**UBL7 – Ubiquitin-like protein 7, Homo sapiens**

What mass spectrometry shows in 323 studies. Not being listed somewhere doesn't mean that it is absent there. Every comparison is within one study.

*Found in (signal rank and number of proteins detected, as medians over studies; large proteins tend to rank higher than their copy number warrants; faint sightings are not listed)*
  pancreatic stellate cells; rank 1200 of 4200 (1 study)
  HFFF-TERT fibroblasts (Homo sapiens with human cytomegalovirus); rank 1800 of 5800 (1 study)
  A2780 cells; rank 2400 of 7300 (3 studies, 990 to 3900)
  cholangiocytes; rank 2500 of 7500 (1 study)
  Kasumi-1 cells; rank 2000 of 4500 (1 study)
  skin organoid epidermis; rank 2600 of 7100 (1 study)
  induced pluripotent stem cells; rank 2800 of 7800 (11 studies, middle half 2500 to 3600)
  SK-MEL-28 cells; rank 3300 of 11000 (1 study)
  synovial fibroblasts; rank 1500 of 2200 (1 study)
  SaOS-2 cells; rank 2700 of 7000 (1 study)
  U2OS cells; rank 2700 of 6700 (9 studies, middle half 2400 to 2900)
  iPSC-derived cardiomyocyte differentiation culture; rank 2200 of 4400 (1 study)
  HMC3 cells; rank 3000 of 8200 (1 study)
  MEL202 R625G-DEG cells; rank 3000 of 7900 (1 study)
  NT2 cells; rank 2700 of 6100 (2 studies, 1200 to 4200)
  AMO-1 cells; rank 2600 of 5300 (1 study)
  OV81.2 cells; rank 3000 of 7200 (1 study)
  hESC-derived organoids; rank 3100 of 7200 (1 study)
  Flp-In 293 cells; rank 3200 of 7700 (1 study)
  HCC1937 cells; rank 2400 of 4100 (1 study)
  aortic smooth muscle cells; rank 2800 of 5300 (1 study)
  A375 cells; rank 3100 of 6500 (8 studies, middle half 2500 to 3800)
  lymphoma cell lines; rank 3700 of 9100 (1 study)
  MFM223 and MDA-MB-231 cells; rank 3300 of 6900 (1 study)
  1321N1 cells; rank 4100 of 11000 (1 study)
  A1847 cells; rank 2600 of 4400 (1 study)
  MD55A3 cells; rank 3500 of 7700 (1 study)
  JJN-3 cells; rank 3700 of 8400 (1 study)
  SKOV3-IP1 cells; rank 3200 of 6300 (1 study)
  NT2-D1 cells; rank 2800 of 4800 (1 study)
  Ewing sarcoma cells; rank 3500 of 7300 (1 study)
  induced neurons; rank 3800 of 8700 (2 studies, 3000 to 4600)
  peripheral blood mononuclear cells; rank 3300 of 6600 (1 study)
  K029A cells; rank 3300 of 6600 (1 study)
  dermal fibroblasts; rank 3100 of 5800 (3 studies, 2400 to 5600)
  H1299 cells; rank 3600 of 7500 (2 studies, 3100 to 4000)
  PANC-1 cells; rank 3500 of 7200 (4 studies, 3000 to 4400)
  A549-ACE2 cells; rank 3000 of 5400 (2 studies, 2800 to 3300)
  iPS cells; rank 3500 of 7100 (2 studies, 2700 to 4300)
  SK-MEL-2 cells; rank 3400 of 6600 (1 study)
  iPSC-derived dopaminergic neurons; rank 3900 of 8800 (1 study)
  IMR-90 cells; rank 3600 of 7500 (1 study)
  HEK293 Flp-In cells; rank 3900 of 8400 (1 study)
  iPSC-derived neurons; rank 3200 of 5600 (2 studies, 2500 to 3900)
  HEK293T cells (Homo sapiens with Severe acute respiratory syndrome coronavirus 2); rank 3100 of 5200 (1 study)
  HEK293T cells; rank 3600 of 7100 (18 studies, middle half 3200 to 4100)
  interventricular septum; rank 3200 of 5400 (1 study)
  cancer-associated fibroblasts; rank 3400 of 6400 (1 study)
  T47D cells; rank 3000 of 4800 (2 studies, 2100 to 3900)
  Merkel cell carcinoma xenograft tumor (Homo sapiens with Mus musculus); rank 4500 of 11000 (1 study)
  neural progenitor cells; rank 3800 of 7500 (2 studies, 3600 to 3900)
  A549-ACE2 cells (Homo sapiens with Severe acute respiratory syndrome-related coronavirus); rank 3300 of 5700 (1 study)
  A549-ACE2 cells (Homo sapiens with Severe acute respiratory syndrome coronavirus 2); rank 3200 of 5400 (2 studies, 3100 to 3300)
  LM3 cells; rank 3200 of 5300 (1 study)
  pancreatic stroma; rank 3200 of 5300 (1 study)
  NCI-H2030 cells; rank 3500 of 6200 (1 study)
  SW480 cells; rank 4100 of 8800 (2 studies, 2900 to 5400)
  urothelial cells; rank 3800 of 7500 (1 study)
  OVCAR-3 cells; rank 4100 of 8700 (2 studies, 4000 to 4200)
  head and neck squamous cell carcinoma tumor; rank 4200 of 9200 (1 study)
  melanoma cells; rank 3900 of 7400 (1 study)
  mesenchymal stem cells; rank 3900 of 7500 (1 study)
  A549 cells (Homo sapiens with Human adenovirus C serotype 5); rank 3400 of 5600 (1 study)
  leukemic stem/progenitor cells; rank 4000 of 7800 (1 study)
  HCCLM3 cells; rank 3500 of 5800 (1 study)
  urothelial cells (Homo sapiens with BK polyomavirus); rank 4000 of 7500 (1 study)
  organotypic epidermis; rank 3700 of 6700 (1 study)
  UM-UC-3 cells; rank 3300 of 5200 (1 study)
  RCC4 cells; rank 3600 of 6300 (1 study)
  HEK293A cells; rank 3000 of 4400 (1 study)
  KYSE-270 cells; rank 4200 of 8300 (1 study)
  bronchial epithelial cells; rank 3400 of 5500 (1 study)
  Jurkat cells; rank 3900 of 7200 (8 studies, middle half 3800 to 4300)
  AC16 cells; rank 3700 of 6500 (2 studies, 3100 to 4400)
  HFFF-TERT fibroblasts (Homo sapiens with Human betaherpesvirus 5); rank 3900 of 7000 (2 studies, 3600 to 4200)
  cancer cell lines; rank 3900 of 6900 (2 studies, 3800 to 4000)
  LUHMES cells; rank 3200 of 4700 (2 studies, 2500 to 4000)
  renal proximal tubular epithelial cells (Homo sapiens with BK polyomavirus); rank 4100 of 7500 (1 study)
  SUM159PT cells; rank 3800 of 6400 (3 studies, 3100 to 4600)
  HAP1 cells; rank 4000 of 7400 (6 studies, 1700 to 4800)
  BT-549 cells; rank 4100 of 7500 (1 study)
  GAMG cells; rank 3900 of 7000 (2 studies, 3400 to 4500)
  glioblastoma cells; rank 4400 of 8700 (2 studies, 4300 to 4500)
  HL-60 cells; rank 3600 of 5600 (2 studies, 3300 to 3800)
  HepG2 cells; rank 4000 of 7300 (7 studies, 2400 to 5700)
  LPS141 cells; rank 3900 of 6600 (1 study)
  colon cancer cells; rank 3700 of 6100 (1 study)
  renal proximal tubular epithelial cells; rank 4100 of 7500 (1 study)
  neural stem cells; rank 4400 of 8400 (2 studies, 4100 to 4600)
  SH-SY5Y cells; rank 4100 of 7300 (10 studies, middle half 3700 to 5100)
  intestinal epithelial cell monolayers; rank 3500 of 5500 (1 study)
  bronchial epithelial cells (Homo sapiens with Severe acute respiratory syndrome coronavirus 2); rank 3500 of 5400 (1 study)
  K562 cells; rank 4000 of 6900 (14 studies, middle half 3600 to 4200)
  Huh7 cells; rank 4200 of 7700 (6 studies, 2900 to 4900)
  fibroblasts (Homo sapiens with human cytomegalovirus); rank 3900 of 6600 (1 study)
  HaCaT cells; rank 4600 of 9000 (2 studies, 4400 to 4800)
  MIA PaCa-2 cells; rank 3900 of 6500 (4 studies, 3000 to 5400)
  retinal pigment epithelium; rank 4100 of 7100 (1 study)
  DLD-1 cells; rank 4700 of 9300 (2 studies, 4500 to 4900)
  SET-2 cells; rank 3800 of 5900 (1 study)
  22Rv1 cells; rank 3500 of 5100 (3 studies, 2800 to 4000)
  HCT116 cells; rank 4000 of 6700 (13 studies, middle half 3500 to 4400)
  glioma stem cells; rank 4500 of 8500 (2 studies, 4100 to 5000)
  endothelial colony forming cells; rank 4500 of 8300 (1 study)
  A549 cells; rank 4400 of 8100 (8 studies, middle half 4200 to 4800)
  HPAC cells; rank 3800 of 6100 (1 study)
  MCF-7 cells; rank 4100 of 7000 (10 studies, middle half 3400 to 4700)
  mobilized peripheral blood CD34+ cells; rank 4500 of 8300 (1 study)
  Huh7 cells (Homo sapiens with SARS coronavirus); rank 3900 of 6500 (1 study)
  foreskin fibroblasts; rank 4700 of 9000 (1 study)
  T24 cells; rank 4300 of 7700 (2 studies, 3900 to 4800)
  lentoid bodies; rank 4600 of 8700 (1 study)
  hTERT RPE-1 cells; rank 4400 of 7800 (2 studies, 4000 to 4800)
  cultured cancer cells; rank 4500 of 8300 (1 study)
  prefrontal cortex; rank 4600 of 8500 (1 study)
  SW1463 cells; rank 4600 of 8600 (1 study)
  HUVEC-CS cells; rank 3800 of 5900 (1 study)
  Ramos cells; rank 4100 of 6700 (2 studies, 4000 to 4200)
  HEK293 cells; rank 4300 of 7200 (18 studies, middle half 3600 to 4500)
  embryonic stem cells; rank 4500 of 8100 (4 studies, 3300 to 5800)
  BJ-5ta cells; rank 4000 of 6400 (1 study)
  SK-N-BE(2) cells (Homo sapiens with Human alphaherpesvirus 3); rank 3800 of 5600 (1 study)
  HT-29 cells; rank 4800 of 9100 (3 studies, 3700 to 5700)
  MDA-MB-468 cells; rank 5300 of 11000 (1 study)
  OECM-1 cells; rank 4100 of 6700 (1 study)
  iPSC-derived cardiomyocytes; rank 4100 of 6400 (4 studies, 3300 to 5800)
  LM2 cells; rank 4400 of 7400 (1 study)
  MEG-01 cells; rank 4400 of 7300 (2 studies, 4200 to 4500)
  THP-1 macrophages; rank 3800 of 5500 (2 studies, 3700 to 3900)
  KBM-7 cells; rank 4400 of 7500 (1 study)
  UT-7 cells; rank 3900 of 5900 (1 study)
  LS180 cells; rank 5300 of 11000 (1 study)
  bronchial epithelial cells (Homo sapiens with Severe acute respiratory syndrome-related coronavirus); rank 3800 of 5400 (1 study)
  1BR3-hTERT cells; rank 4400 of 7400 (1 study)
  iPSC-derived cardiac cells; rank 4300 of 6800 (1 study)
  fibroblasts (Homo sapiens with Murine respirovirus); rank 4400 of 7300 (1 study)
  HEL92.1.7 cells; rank 3900 of 5800 (1 study)
  VL-17A cells; rank 4000 of 6100 (1 study)
  PC-3 cells; rank 4500 of 7500 (4 studies, 3000 to 5800)
  MCF7 and T47D cells; rank 4500 of 7400 (1 study)
  aortic endothelial cells; rank 4800 of 8600 (1 study)
  MV4-11 cells; rank 4800 of 8400 (2 studies, 4500 to 5000)
  prostate cancer cells; rank 5100 of 9600 (1 study)
  ovarian clear cell carcinoma cells; rank 4100 of 6100 (1 study)
  Huh7 cells (Homo sapiens with MERS coronavirus); rank 4400 of 6900 (1 study)
  BT-474 cells; rank 4700 of 8000 (2 studies, 4000 to 5400)
  SK-N-BE(2) cells; rank 4300 of 6600 (2 studies, 3900 to 4700)
  U937 cells; rank 4500 of 7300 (1 study)
  RKO cells; rank 4400 of 7000 (3 studies, 2400 to 4900)
  NCI-H929 cells; rank 4900 of 8500 (1 study)
  U251 cells; rank 4400 of 6600 (2 studies, 3300 to 5400)
  gastric cancer cell lines; rank 4600 of 7500 (1 study)
  OCI-AML3 cells; rank 4200 of 6000 (1 study)
  CD34+ hematopoietic stem/progenitor cells; rank 4500 of 7000 (1 study)
  A-498 cells; rank 4600 of 7400 (1 study)
  cardiac organoids; rank 4400 of 6600 (1 study)
  cardiac endothelial cells; rank 5000 of 8400 (1 study)
  embryoid bodies; rank 4600 of 7200 (1 study)
  TIG-3 cells; rank 4400 of 6700 (1 study)
  fibroblasts; rank 4700 of 7500 (2 studies, 4400 to 5000)
  kidney endothelial cells; rank 5000 of 8500 (1 study)
  MM.1S cells; rank 4500 of 6800 (5 studies, 3400 to 4700)
  liver endothelial cells; rank 5000 of 8400 (1 study)
  liver sinusoidal endothelial cells; rank 4600 of 6800 (1 study)
  U-87 MG cells; rank 4900 of 7900 (2 studies, 4500 to 5300)
  lung endothelial cells; rank 5100 of 8500 (1 study)
  NALM-6 cells; rank 5000 of 8100 (1 study)
  brain endothelial cells; rank 5200 of 8500 (1 study)
  H460 cells; rank 4500 of 6500 (1 study)
  blood outgrowth endothelial cells; rank 5100 of 8300 (1 study)
  iPSC-derived neural cells; rank 5200 of 8300 (1 study)
  RC-K8 cells; rank 5000 of 7800 (1 study)
  iPSC-derived macrophages; rank 5400 of 9100 (1 study)
  SW620 cells; rank 4800 of 7200 (1 study)
  T-ALL cells; rank 5000 of 7500 (1 study)
  A431 cells; rank 5100 of 8000 (2 studies, 5000 to 5200)
  MDA-MB-231 cells; rank 5600 of 9300 (4 studies, 2900 to 6100)
  BLM cells; rank 5100 of 7700 (1 study)
  LNCaP cells; rank 5100 of 7600 (2 studies, 4300 to 5800)
  OV231 cells; rank 5000 of 7200 (1 study)
  OCI-Ly1 cells; rank 5200 of 7900 (1 study)
  NCI-H1568 cells; rank 5000 of 7200 (1 study)
  ovarian tumor; rank 5100 of 7300 (1 study)
  LP-1 cells; rank 5400 of 8100 (1 study)
  D283 Med cells; rank 5900 of 9600 (1 study)
  NCI-H1975 cells; rank 5400 of 7900 (1 study)
  iPSC-derived neuronal cells; rank 5300 of 7600 (1 study)
  LS1034 cells; rank 5400 of 7900 (1 study)
  BT-20 cells; rank 5500 of 8100 (1 study)
  HUVEC; rank 5800 of 8900 (2 studies, 5200 to 6400)
  SNU-C5 cells; rank 5500 of 8000 (1 study)
  COR-L24 cells; rank 5800 of 8500 (1 study)
  HT-1080 cells; rank 5700 of 8200 (1 study)
  kidney tubular epithelial cells; rank 6100 of 9200 (1 study)
  colorectal tumor; rank 6300 of 10000 (1 study)
  NCI-H660 cells; rank 6200 of 9500 (1 study)
  SNU-C5 cells (Homo sapiens with Escherichia coli); rank 6100 of 9100 (1 study)

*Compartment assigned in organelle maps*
  cytosol; U2OS cells, HEK293 cells, SGBS adipocytes, iNeurons, A549 cells
  cytosol, including cytoskeleton; HCC827 cells, MCF7 cells, NCI-H322 cells, U251 cells

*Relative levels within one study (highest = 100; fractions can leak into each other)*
  haematopoietic and lymphoid cancer cell lines 100, skin cancer cell lines 75, bone cancer cell lines 72, soft tissue cancer cell lines 70, down to biliary tract cancer cell lines 41
  BT-549 cells 100, SUM185PE cells 83, HCC2157 cells 78, HCC1937 cells 62, down to HCC1599 cells 47
  induced pluripotent stem cells 100, HT-29 cells 76, RKO cells 52
  G-361 cells 100, A375 cells 98, SK-MEL-1 cells 94, SH-4 cells 86, down to SK-MEL-3 cells 49
  KYSE-270 cells 100, COR-L24 cells 59, SU.86.86 cells 33, TT cells 22
  RPE1 cells 100, U2OS cells 79, HEK293T cells 36, HCT116 cells 29
  Huh7 cells 100, SNU-182 cells 98, HLE cells 97, SNU-387 cells 93, down to HepG2 cells 21
  Huh7 cells 100, SNU-182 cells 98, HLE cells 97, SNU-387 cells 92, down to HepG2 cells 21
  fractions of neural stem cells: cytosol 100, whole 92, nucleus 29

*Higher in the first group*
  osteogenic induction for 14 days vs growth medium (day 0), mock control cells [human ASC/TERT1 adipose-derived mesenchymal stem cells carrying an empty vector]: 1.5-fold (n=3)
  EBV infection (4 days) vs uninfected [primary B cells isolated from human peripheral blood and cultured]: 1.5-fold (n=3)
  EBV infection (7 days) vs uninfected [primary B cells isolated from human peripheral blood and cultured]: 1.5-fold (n=3)
  EBV infection (14 days) vs uninfected [primary B cells isolated from human peripheral blood and cultured]: 1.4-fold (n=3)
  EBV infection (28 days) vs uninfected [primary B cells isolated from human peripheral blood and cultured]: 1.5-fold (n=3)
  BT-549 triple-negative breast cancer cells vs non-tumorigenic MCF-10A cells [human BT-549 breast cancer cells vs human MCF-10A breast epithelial cells]: 3.2-fold (n=9)
  FBL knockdown vs scrambled control, 96 h [cultured human cells]: 1.4-fold (n=3)
  rosiglitazone vs solvent control [adipocytes differentiated in culture from stromal vascular fraction cells of human subcutaneous adipose tissue]: 3.4-fold (n=7)
  neoplastic parenchyma vs histologically healthy acinar parenchyma [microdissected parenchymal regions of pancreas from pancreatic ductal adenocarcinoma patients]: 3.6-fold (n=9)
  gefitinib-resistant HCC827/GR vs parental HCC827 [human HCC827 lung adenocarcinoma cells]: 1.6-fold (n=3)
  E326K GCase overexpression vs empty vector [human Flp-In T-REx HEK293 cells inducibly expressing V5-FLAG-tagged GCase or empty vector]: 1.5-fold (n=2)
  L444P GCase overexpression vs empty vector [human Flp-In T-REx HEK293 cells inducibly expressing V5-FLAG-tagged GCase or empty vector]: 1.4-fold (n=2)
  MLN4924 (2 µM, 24 h) vs DMSO [human HEK293T cells]: 1.7-fold (n=3)
  MLN4924 vs DMSO in complete medium [human HEK293T cells]: 1.5-fold (n=4)
  MG132 vs DMSO in cysteine-free medium [human HEK293T cells]: 1.5-fold (n=4)
  iPSC 201B7 vs parental dermal fibroblasts [human induced pluripotent stem cells 201B7 vs human dermal fibroblasts HDF1388 in culture]: 1.7-fold (n=3)
  H1N1 (MOI 5, 5 days) vs mock infection [human iPSC-derived (KOLF2.1J) neurons differentiated for 21 days]: 1.6-fold (n=3)
  HSV-1 (MOI 0.1, 5 days) vs mock infection [human iPSC-derived (KOLF2.1J) neurons differentiated for 21 days]: 1.6-fold (n=3)
  HSV-1 (MOI 1, 5 days) vs mock infection [human iPSC-derived (KOLF2.1J) neurons differentiated for 21 days]: 1.7-fold (n=3)
  apical-out suspension culture vs Matrigel culture, both in differentiation medium for 6 days [human jejunal enteroids derived from adult stem cells]: 1.8-fold (n=4)
  hepatocellular carcinoma tumor vs adjacent non-tumor tissue [liver tissue from patients with hepatocellular carcinoma]: 2.2-fold (n=124)
  lung tumor vs normal tumor-adjacent tissue [lung tissue of non-small cell lung cancer patients]: 1.7-fold (n=25)
  cisplatin-resistant vs cisplatin-sensitive [human MDA-MB-231 triple-negative breast cancer cells]: 2-fold (n=3)
  MDA-MB-231 triple-negative breast cancer cells vs non-tumorigenic MCF-10A cells [human MDA-MB-231 breast cancer cells vs human MCF-10A breast epithelial cells]: 1.7-fold (n=9)
  CAF-induced MDSC vs immature dendritic cells [monocyte-derived myeloid cells from healthy human blood donors]: quantified only in CAF-induced MDSC (n=3)
  48 h after enzymatic dissociation vs undissociated monolayer [human induced pluripotent stem cell-derived retinal pigment epithelium monolayers]: 1.4-fold (n=3)
  10 µM TBBPS vs DMSO (8 days) [in vitro differentiated human SGBS adipocytes]: 1.7-fold (n=4)
  MZ1-resistant vs parental [human SUM159 breast cancer cells]: 1.8-fold (n=4)

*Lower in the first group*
  dBET6-resistant vs parental [human A1847 ovarian cancer cells]: 2.6-fold (n=4)
  thalidomide-degrader-resistant vs parental [human A1847 ovarian cancer cells]: 1.7-fold (n=4)
  riboflavin-deficient vs 1 µM riboflavin medium, 144 h [human A375 melanoma cells]: 1.8-fold (n=5)
  CR-1-31-B (10 nM, 36 h) vs DMSO [human A375 melanoma cells]: 2.4-fold (n=4)
  CR-1-31-B (10 nM, 36 h) vs DMSO [BRAF-inhibitor-resistant human A375R melanoma cells selected with PLX4032]: 1.7-fold (n=4)
  RS-35d (20 µM, 24 h) vs DMSO vehicle [human BxPC-3 pancreatic ductal adenocarcinoma cells]: 4-fold (n=3)
  cortical organoids (IDMA medium) vs undifferentiated iPSCs [10-week cortical organoids differentiated from human induced pluripotent stem cells vs human induced pluripotent stem cells (UCLiOO017-A-1 line)]: 3.5-fold (n=3)
  cortical organoids (BrainPhys medium) vs undifferentiated iPSCs [10-week cortical organoids differentiated from human induced pluripotent stem cells vs human induced pluripotent stem cells (UCLiOO017-A-1 line)]: 5.7-fold (n=3)
  40 µM berberine vs DMSO control [human HCT116 colon cancer cells]: quantified only in control (n=3, technical repeats)
  hypoxia (1% O2, 1 week) vs normoxia (21% O2) [human HEK293 wild-type cells]: 2.6-fold (n=3)
  NDUFB10 knockout vs wild type [human HEK293T cells]: 1.7-fold (n=3)
  HCMV infection (48 h) vs mock, in wild-type cells [human HFF-1 foreskin fibroblasts]: 1.8-fold (n=4)
  narciclasine (24 h) vs DMSO [human HMC3 microglial cells]: 2.2-fold (n=3)
  Torin2 (24 h) vs DMSO [human HMC3 microglial cells]: 2.3-fold (n=3)
  hydrogen peroxide (2 h, lysed 24 h later) vs untreated [proliferative early-passage human IMR90 lung fibroblasts]: 1.5-fold (n=3)
  induced hepatocytes vs iPSCs, both control [induced hepatocytes differentiated from human iPSCs in culture vs human induced pluripotent stem cells]: 3.1-fold (n=5)
  day 2 vs day 0 of neuronal differentiation [H9 human embryonic stem cells differentiating into induced neurons by NGN2 induction]: 1.4-fold (n=2)
  day 6 vs day 0 of neuronal differentiation [H9 human embryonic stem cells differentiating into induced neurons by NGN2 induction]: 1.3-fold (n=2)
  day 12 vs day 0 of neuronal differentiation [H9 human embryonic stem cells differentiating into induced neurons by NGN2 induction]: 1.4-fold (n=2)
  day 3 vs day 0 of doxycycline-induced NGN3 differentiation [human NGN3-inducible iPSC-derived neurons (NGN3m line) differentiated in culture]: 1.5-fold (n=3)
  day 5 vs day 0 of doxycycline-induced NGN3 differentiation [human NGN3-inducible iPSC-derived neurons (NGN3m line) differentiated in culture]: 1.8-fold (n=3)
  day 4 of differentiation vs day 0 iPSCs [human Ff-I01 iPSCs differentiated into hepatocyte-like cells in 2D culture]: 1.5-fold (n=2)
  day 7 of differentiation vs day 0 iPSCs [human Ff-I01 iPSCs differentiated into hepatocyte-like cells in 2D culture]: 2.4-fold (n=3)
  day 9 of differentiation vs day 0 iPSCs [human Ff-I01 iPSCs differentiated into hepatocyte-like cells in 2D culture]: 2.1-fold (n=3)
  day 11 of differentiation vs day 0 iPSCs [human Ff-I01 iPSCs differentiated into hepatocyte-like cells in 2D culture]: 2.7-fold (n=3); this study has 3 more such comparisons
  erdafitinib-resistant vs parental [human JMSU1 bladder cancer cells]: 2.7-fold (n=3)
  tamoxifen-resistant (TAMR) vs parental, both serum-starved and unstimulated [human MCF7 breast cancer cells]: 1.8-fold (n=3)
  doxycycline-induced EWSR1-FLI1 knockdown vs untreated [human MHH-ES-1 Ewing sarcoma cells with doxycycline-inducible EWSR1-FLI1 shRNA]: 1.6-fold (n=3)
  day 59 duct-like organoids vs day 13 pancreatic progenitors [pancreatic cells differentiated in vitro from human embryonic stem cell line HUES8]: 1.4-fold (n=3)
  500 nM brequinar (7 days) vs DMSO [human PaTu-8902 pancreatic cancer cells]: 1.5-fold (n=3)
  compound T (48 h) vs DMSO [human PC3 cells]: 1.6-fold (n=3)
  day 18 vs day 0 of neuronal induction, 3D culture [human ReNcell neural stem cells differentiated into neurons]: 1.4-fold (n=2)
  10 µM TBBPA vs DMSO (8 days) [in vitro differentiated human SGBS adipocytes]: quantified only in DMSO 8 days (n=4)
  10 µM TCBPS vs DMSO (8 days) [in vitro differentiated human SGBS adipocytes]: 2.4-fold (n=4)

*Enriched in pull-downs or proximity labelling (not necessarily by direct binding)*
  PLK1-3HA pull-down vs control pull-down [anti-HA pull-downs from human cultured cells arrested in mitosis with nocodazole and treated with BI-2536]: quantified only in PLK1-3HA (n=6)

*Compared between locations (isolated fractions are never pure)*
  nucleus vs cytosol, resting cells [Homo sapiens CD4+ T cells]: 1.9-fold lower (n=3)
  membrane/organelle fraction vs cytosol, resting cells [Homo sapiens CD4+ T cells]: 1.7-fold lower (n=3)
  HepG2 cells vs PH5CH hepatocytes [Homo sapiens]: 4.1-fold lower (n=3)
  nucleus vs whole cell input [human neural stem cells]: 3.2-fold lower (n=4)
  nucleus vs cytosol [human neural stem cells]: 3.5-fold lower (n=4)
  RKO cells vs iPSCs [Homo sapiens]: 1.9-fold lower (n=3)

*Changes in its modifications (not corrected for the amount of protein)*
  S211 phosphorylation (Q96S82): 10% serum (10 min) vs untreated [human cardiac myocytes (HCM) in culture]: 13-fold higher (n=4)
  S230 phosphorylation (Q96S82): cisplatin for 24 h vs untreated, V5-CT45 cells [human OVCAR5 ovarian cancer cells]: 1.8-fold lower (n=4)
  S230 phosphorylation (Q96S82): kinase-dead DYRK1A(K188R)-SFB vs wild-type DYRK1A-SFB overexpression [human RPE-1 retinal pigment epithelial cells]: 1.3-fold lower (n=4)
  S230 phosphorylation (Q96S82): 2 µM rosiglitazone vs solvent control [differentiated human SGBS adipocytes at day 12]: 3.2-fold higher (n=4)
  S230 phosphorylation (Q96S82): SCF (30 min) vs untreated [human skin-derived mast cells cultured from skin]: quantified only in SCF 30 min (n=3)
  S230 phosphorylation (Q96S82): SCF (30 min) vs untreated [human skin-derived mast cells cultured from foreskin tissue]: quantified only in SCF 30 min (n=3)
  S242 phosphorylation (Q96S82): DYRK1B-SFB overexpression (doxycycline, 36 h) vs DYRK1B control line [human RPE1 epithelial cells]: 2-fold lower (n=2)
  S246 phosphorylation (Q96S82): LB-100 (4 µM, 12 h) vs untreated [human SW-480 colorectal adenocarcinoma cells]: 1.9-fold lower (n=4)